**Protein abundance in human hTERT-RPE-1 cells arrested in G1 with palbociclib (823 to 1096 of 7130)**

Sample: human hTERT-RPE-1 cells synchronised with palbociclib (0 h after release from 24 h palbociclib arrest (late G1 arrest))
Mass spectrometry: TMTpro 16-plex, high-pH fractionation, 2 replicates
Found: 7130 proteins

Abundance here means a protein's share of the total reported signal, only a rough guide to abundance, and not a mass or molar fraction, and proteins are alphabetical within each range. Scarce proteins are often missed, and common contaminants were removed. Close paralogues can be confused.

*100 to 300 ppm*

| gene name | description |
| --- | --- |
| ABCC1 | Multidrug resistance-associated protein 1 |
| ABCD3 | ATP-binding cassette sub-family D member 3 |
| ABCF3 | ATP-binding cassette sub-family F member 3 |
| ACSL3 | Fatty acid CoA ligase Acsl3 |
| AFG3L2 | Mitochondrial inner membrane m-AAA protease component AFG3L2 |
| AGPS | Alkyldihydroxyacetonephosphate synthase, peroxisomal |
| AHCTF1 | Protein ELYS |
| AIFM2 | Ferroptosis suppressor protein 1 |
| AK2 | Adenylate kinase 2, mitochondrial |
| AKAP13 | A-kinase anchor protein 13 |
| AKR1A1 | Aldo-keto reductase family 1 member A1 |
| ANKFY1 | Rabankyrin-5 |
| ANP32B | Acidic leucine-rich nuclear phosphoprotein 32 family member B |
| ANXA11 | Annexin A11 |
| ANXA3 | Annexin A3 |
| AP1B1 | AP-1 complex subunit beta-1 |
| AP1G1 | AP-1 complex subunit gamma-1 |
| AP2A2 | AP-2 complex subunit alpha-2 |
| AP2M1 | AP-2 complex subunit mu |
| API5 | Apoptosis inhibitor 5 |
| APPL2 | DCC-interacting protein 13-beta |
| ARAP1 | Arf-GAP with Rho-GAP domain, ANK repeat and PH domain-containing protein 1 |
| ARHGAP35 | Rho GTPase-activating protein 35 |
| ARHGDIA | Rho GDP-dissociation inhibitor 1 |
| ARHGEF2 | Rho guanine nucleotide exchange factor 2 |
| ARMC9 | LisH domain-containing protein ARMC9 |
| ATP6V1E1 | V-type proton ATPase subunit E 1 |
| ATP6V1H | V-type proton ATPase subunit H |
| ATXN2 | Ataxin-2 |
| BCCIP | BRCA2 and CDKN1A-interacting protein |
| BOD1L1 | Biorientation of chromosomes in cell division protein 1-like 1 |
| BTAF1 | TATA-binding protein-associated factor 172 |
| CAPZA1 | F-actin-capping protein subunit alpha-1 |
| CCAR1 | Cell division cycle and apoptosis regulator protein 1 |
| CCDC88A | Girdin |
| CDV3 | Protein CDV3 homolog |
| CFL2 | Cofilin-2 |
| CIAPIN1 | Anamorsin |
| CLUH | Clustered mitochondria protein homolog |
| COPS2 | COP9 signalosome complex subunit 2 |
| CS | Citrate synthase, mitochondrial |
| CSNK2A1 | Casein kinase II subunit alpha |
| CTNNB1 | Catenin beta-1 |
| CTPS1 | CTP synthase 1 |
| CTSB | Cathepsin B |
| CUL1 | Cullin-1 |
| CUL2 | Cullin-2 |
| CUL5 | Cullin-5 |
| CYFIP1 | Cytoplasmic FMR1-interacting protein 1 |
| DAG1 | Dystroglycan 1 |
| DBNL | Drebrin-like protein |
| DDX24 | ATP-dependent RNA helicase DDX24 |
| DDX6 | Probable ATP-dependent RNA helicase DDX6 |
| DHX38 | Pre-mRNA-splicing factor ATP-dependent RNA helicase PRP16 |
| DIDO1 | Death-inducer obliterator 1 |
| DIS3 | Exosome complex exonuclease RRP44 |
| DKC1 | H/ACA ribonucleoprotein complex subunit DKC1 |
| DLAT | Dihydrolipoyllysine-residue acetyltransferase component of pyruvate dehydrogenase complex, mitochondrial |
| DLG5 | Disks large homolog 5 |
| DLST | Dihydrolipoyllysine-residue succinyltransferase component of 2-oxoglutarate dehydrogenase complex, mitochondrial |
| DOCK1 | Dedicator of cytokinesis protein 1 |
| DOCK10 | Dedicator of cytokinesis protein 10 |
| DPYD | Dihydropyrimidine dehydrogenase [NADP(+)] |
| DSG2 | Desmoglein-2 |
| DYNC1LI2 | Cytoplasmic dynein 1 light intermediate chain 2 |
| EDC4 | Enhancer of mRNA-decapping protein 4 |
| EIF2AK2 | Interferon-induced, double-stranded RNA-activated protein kinase |
| EIF2AK4 | eIF-2-alpha kinase GCN2 |
| EIF3H | Eukaryotic translation initiation factor 3 subunit H |
| EIF3I | Eukaryotic translation initiation factor 3 subunit I |
| EIF3M | Eukaryotic translation initiation factor 3 subunit M |
| EIF4A3 | Eukaryotic initiation factor 4A-III |
| EIF6 | Eukaryotic translation initiation factor 6 |
| ELMO2 | Engulfment and cell motility protein 2 |
| ELP1 | Elongator complex protein 1 |
| EML4 | Echinoderm microtubule-associated protein-like 4 |
| EPB41L3 | Band 4.1-like protein 3 |
| EPG5 | Ectopic P granules protein 5 homolog |
| EPS15 | Epidermal growth factor receptor substrate 15 |
| ERAP1 | Endoplasmic reticulum aminopeptidase 1 |
| ERP29 | Endoplasmic reticulum resident protein 29 |
| ESD | S-formylglutathione hydrolase |
| EXOC1 | Exocyst complex component 1 |
| EXOC4 | Exocyst complex component 4 |
| EXOC8 | Exocyst complex component 8 |
| FARSA | Phenylalanine--tRNA ligase alpha subunit |
| FBL | rRNA 2'-O-methyltransferase fibrillarin |
| FEN1 | Flap endonuclease 1 |
| FGD4 | FYVE, RhoGEF and PH domain-containing protein 4 |
| FHIP2A | FHF complex subunit HOOK interacting protein 2A |
| FHOD1 | FH1/FH2 domain-containing protein 1 |
| FKBP3 | Peptidyl-prolyl cis-trans isomerase FKBP3 |
| FTSJ3 | pre-rRNA 2'-O-ribose RNA methyltransferase FTSJ3 |
| FXR1 | RNA-binding protein FXR1 |
| GAK | Cyclin-G-associated kinase |
| GALNT2 | Polypeptide N-acetylgalactosaminyltransferase 2 |
| GAPVD1 | GTPase-activating protein and VPS9 domain-containing protein 1 |
| GCC2 | GRIP and coiled-coil domain-containing protein 2 |
| GIGYF2 | GRB10-interacting GYF protein 2 |
| GLOD4 | Glyoxalase domain-containing protein 4 |
| GLRX3 | Glutaredoxin-3 |
| GNL2 | Nucleolar GTP-binding protein 2 |
| GNL3 | Guanine nucleotide-binding protein-like 3 |
| GRIPAP1 | GRIP1-associated protein 1 |
| GRSF1 | G-rich sequence factor 1 |
| HDGFL2 | Hepatoma-derived growth factor-related protein 2 |
| HERC2 | E3 ubiquitin-protein ligase HERC2 |
| HGS | Hepatocyte growth factor-regulated tyrosine kinase substrate |
| HMGA1 | High mobility group protein HMG-I/HMG-Y |
| HNRNPD | Heterogeneous nuclear ribonucleoprotein D0 |
| HNRNPDL | Heterogeneous nuclear ribonucleoprotein D-like |
| HNRNPF | Heterogeneous nuclear ribonucleoprotein F |
| HNRNPUL1 | Heterogeneous nuclear ribonucleoprotein U-like protein 1 |
| HTT | Huntingtin |
| IARS2 | Isoleucine--tRNA ligase, mitochondrial |
| IDH2 | Isocitrate dehydrogenase [NADP], mitochondrial |
| IKBIP | Inhibitor of nuclear factor kappa-B kinase-interacting protein |
| ITGA6 | Integrin alpha-6 |
| JUP | Junction plakoglobin |
| KNTC1 | Kinetochore-associated protein 1 |
| KPNA2 | Importin subunit alpha-1 |
| LRBA | Lipopolysaccharide-responsive and beige-like anchor protein |
| LRRC40 | Leucine-rich repeat-containing protein 40 |
| LRRC47 | Leucine-rich repeat-containing protein 47 |
| LSS | Lanosterol synthase |
| MACROH2A1 | Core histone macro-H2A.1 |
| MAGED2 | Melanoma-associated antigen D2 |
| MAN2A1 | Alpha-mannosidase 2 |
| MAT2A | S-adenosylmethionine synthase isoform type-2 |
| MCM2 | DNA replication licensing factor MCM2 |
| MET | Hepatocyte growth factor receptor |
| MMS19 | MMS19 nucleotide excision repair protein homolog |
| MTCL1 | Microtubule cross-linking factor 1 |
| MYO1E | Unconventional myosin-Ie |
| NAPG | Gamma-soluble NSF attachment protein |
| NASP | Nuclear autoantigenic sperm protein |
| NAV1 | Neuron navigator 1 |
| NCAPG | Condensin complex subunit 3 |
| NCAPH | Condensin complex subunit 2 |
| NCOR2 | Nuclear receptor corepressor 2 |
| NEK9 | Serine/threonine-protein kinase Nek9 |
| NES | Nestin |
| NHERF2 | Na(+)/H(+) exchange regulatory cofactor NHE-RF2 |
| NHLRC2 | NHL repeat-containing protein 2 |
| NMT1 | Glycylpeptide N-tetradecanoyltransferase 1 |
| NOC2L | Nucleolar complex protein 2 homolog |
| NOP56 | Nucleolar protein 56 |
| NSDHL | Sterol-4-alpha-carboxylate 3-dehydrogenase, decarboxylating |
| NSFL1C | NSFL1 cofactor p47 |
| NUCB1 | Nucleobindin-1 |
| NUDCD1 | NudC domain-containing protein 1 |
| NUFIP2 | FMR1-interacting protein NUFIP2 |
| NUP155 | Nuclear pore complex protein Nup155 |
| NUP50 | Nuclear pore complex protein Nup50 |
| OGA | Protein O-GlcNAcase |
| OPTN | Optineurin |
| OSBP | Oxysterol-binding protein 1 |
| OXCT1 | Succinyl-CoA:3-ketoacid coenzyme A transferase 1, mitochondrial |
| PAPSS1 | Bifunctional 3'-phosphoadenosine 5'-phosphosulfate synthase 1 |
| PARP14 | Protein mono-ADP-ribosyltransferase PARP14 |
| PCBP1 | Poly(rC)-binding protein 1 |
| PCM1 | Pericentriolar material 1 protein |
| PDAP1 | 28 kDa heat- and acid-stable phosphoprotein |
| PDLIM1 | PDZ and LIM domain protein 1 |
| PDS5B | Sister chromatid cohesion protein PDS5 homolog B |
| PFKM | ATP-dependent 6-phosphofructokinase, muscle type |
| PGM3 | Phosphoacetylglucosamine mutase |
| PLOD3 | Multifunctional procollagen lysine hydroxylase and glycosyltransferase LH3 |
| PML | Protein PML |
| PNP | Purine nucleoside phosphorylase |
| PODXL | Podocalyxin |
| PPA2 | Inorganic pyrophosphatase 2, mitochondrial |
| PPID | Peptidyl-prolyl cis-trans isomerase D |
| PPP1R18 | Phostensin |
| PPP6R3 | Serine/threonine-protein phosphatase 6 regulatory subunit 3 |
| PRDX2 | Peroxiredoxin-2 |
| PRDX5 | Peroxiredoxin-5, mitochondrial |
| PRKCSH | Glucosidase 2 subunit beta |
| PRMT5 | Protein arginine N-methyltransferase 5 |
| PRPF19 | Pre-mRNA-processing factor 19 |
| PRRC2A | Protein PRRC2A |
| PSAT1 | Phosphoserine aminotransferase |
| PSMA4 | Proteasome subunit alpha type-4 |
| PSMA7 | Proteasome subunit alpha type-7 |
| PSME4 | Proteasome activator complex subunit 4 |
| PTK2 | Focal adhesion kinase 1 |
| PTMA | Prothymosin alpha |
| PUF60 | Poly(U)-binding-splicing factor PUF60 |
| RAB5C | Ras-related protein Rab-5C |
| RALY | RNA-binding protein Raly |
| RANBP1 | Ran-specific GTPase-activating protein |
| RAPH1 | Ras-associated and pleckstrin homology domains-containing protein 1 |
| RASA1 | Ras GTPase-activating protein 1 |
| RBM25 | RNA-binding protein 25 |
| RBM28 | RNA-binding protein 28 |
| RCN2 | Reticulocalbin-2 |
| RIF1 | Telomere-associated protein RIF1 |
| RNF20 | E3 ubiquitin-protein ligase BRE1A |
| RO60 | RNA-binding protein RO60 |
| RPA1 | Replication protein A 70 kDa DNA-binding subunit |
| RPAP3 | RNA polymerase II-associated protein 3 |
| RPL13A | Large ribosomal subunit protein uL13 |
| RPL14 | Large ribosomal subunit protein eL14 |
| RPL18A | Large ribosomal subunit protein eL20 |
| RPLP0 | Large ribosomal subunit protein uL10 |
| RPS13 | Small ribosomal subunit protein uS15 |
| RPS20 | Small ribosomal subunit protein uS10 |
| RPS24 | Small ribosomal subunit protein eS24 |
| RPS25 | Small ribosomal subunit protein eS25 |
| RSU1 | Ras suppressor protein 1 |
| S100A10 | Protein S100-A10 |
| S100A11 | Protein S100-A11 |
| SAE1 | SUMO-activating enzyme subunit 1 |
| SCFD1 | Sec1 family domain-containing protein 1 |
| SCRIB | Protein scribble homolog |
| SEC23A | Protein transport protein Sec23A |
| SEC24D | Protein transport protein Sec24D |
| SF1 | Splicing factor 1 |
| SH3GL1 | Endophilin-A2 |
| SIPA1L3 | Signal-induced proliferation-associated 1-like protein 3 |
| SKIC2 | Superkiller complex protein 2 |
| SLC25A24 | Mitochondrial adenyl nucleotide antiporter SLC25A24 |
| SLC3A2 | Amino acid transporter heavy chain SLC3A2 |
| SMARCA5 | SWI/SNF-related matrix-associated actin-dependent regulator of chromatin subfamily A member 5 |
| SMARCC2 | SWI/SNF complex subunit SMARCC2 |
| SNRNP70 | U1 small nuclear ribonucleoprotein 70 kDa |
| SPATS2L | SPATS2-like protein |
| SPECC1L | Cytospin-A |
| SQOR | Sulfide:quinone oxidoreductase, mitochondrial |
| STARD13 | StAR-related lipid transfer protein 13 |
| STAT3 | Signal transducer and activator of transcription 3 |
| STAT6 | Signal transducer and activator of transcription 6 |
| SUCLA2 | Succinate--CoA ligase [ADP-forming] subunit beta, mitochondrial |
| SUCLG2 | Succinate--CoA ligase [GDP-forming] subunit beta, mitochondrial |
| SYMPK | Symplekin |
| TBCE | Tubulin-specific chaperone E |
| TCEA1 | Transcription elongation factor A protein 1 |
| THOC2 | THO complex subunit 2 |
| THOP1 | Thimet oligopeptidase |
| TMED10 | Transmembrane emp24 domain-containing protein 10 |
| TNS1 | Tensin-1 |
| TOMM34 | Mitochondrial import receptor subunit TOM34 |
| TOP2A | DNA topoisomerase 2-alpha |
| TPM1 | Tropomyosin alpha-1 chain |
| TPM3 | Tropomyosin alpha-3 chain |
| TPM4 | Tropomyosin alpha-4 chain |
| TRIM25 | E3 ubiquitin/ISG15 ligase TRIM25 |
| TRMT10C | tRNA methyltransferase 10 homolog C |
| TRRAP | Transformation/transcription domain-associated protein |
| TTC1 | Tetratricopeptide repeat protein 1 |
| TUBA4A | Tubulin alpha-4A chain |
| TUBB6 | Tubulin beta-6 chain |
| TUBGCP2 | Gamma-tubulin complex component 2 |
| UBE2O | (E3-independent) E2 ubiquitin-conjugating enzyme |
| UBR5 | E3 ubiquitin-protein ligase UBR5 |
| UBTF | Nucleolar transcription factor 1 |
| UMPS | Uridine 5'-monophosphate synthase |
| UQCRC2 | Cytochrome b-c1 complex subunit 2, mitochondrial |
| USP24 | Ubiquitin carboxyl-terminal hydrolase 24 |
| USP47 | Ubiquitin carboxyl-terminal hydrolase 47 |
| UTP14A | U3 small nucleolar RNA-associated protein 14 homolog A |
| VAPA | Vesicle-associated membrane protein-associated protein A |
| VBP1 | Prefoldin subunit 3 |
| WAPL | Wings apart-like protein homolog |
| WASHC4 | WASH complex subunit 4 |
| WASHC5 | WASH complex subunit 5 |
| WDR11 | WD repeat-containing protein 11 |
| WDR3 | WD repeat-containing protein 3 |
| XPO7 | Exportin-7 |
| XPOT | Exportin-T |
| XRN1 | 5'-3' exoribonuclease 1 |
| YWHAG | 14-3-3 protein gamma |
| ZC3H7B | Zinc finger CCCH domain-containing protein 7B |
| ZC3HAV1 | Zinc finger CCCH-type antiviral protein 1 |